# Liver acylcarnitines in male Wistar rats fed 3% D-allulose versus a control diet

Male Wistar rats were fed an AIN-93G diet with or without 3% of the rare sugar D-allulose, a poorly metabolised fructose epimer, for four weeks. Lipophilic liver metabolites were profiled by reversed-phase LC–mass spectrometry in positive mode. Acylcarnitines carry fatty acids into mitochondria for beta-oxidation, so their levels bear on fatty acid oxidation, though a rise can reflect either greater flux or incomplete oxidation.

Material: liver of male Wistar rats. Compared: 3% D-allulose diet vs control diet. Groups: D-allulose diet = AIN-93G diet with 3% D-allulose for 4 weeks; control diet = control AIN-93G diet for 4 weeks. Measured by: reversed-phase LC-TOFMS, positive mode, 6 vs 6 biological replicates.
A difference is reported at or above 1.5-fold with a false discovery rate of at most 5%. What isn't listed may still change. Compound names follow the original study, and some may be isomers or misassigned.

Of 32 compounds tested, 4 were higher and none lower in “D-allulose diet” than in “control diet”.

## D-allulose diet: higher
- CAR 16:2: 1.8-fold, 6/6 agree
- CAR 12:1: 1.8-fold, 6/6 agree
- CAR 10:0: 1.7-fold, 6/6 agree
- CAR 12:0: 1.5-fold, 6/6 agree

All the higher rows are medium- and long-chain acylcarnitines (C10:0, C12:0, C12:1 and C16:2), which fits a shift in hepatic fatty acid handling. None of the 32 tested metabolites passed the test as lower.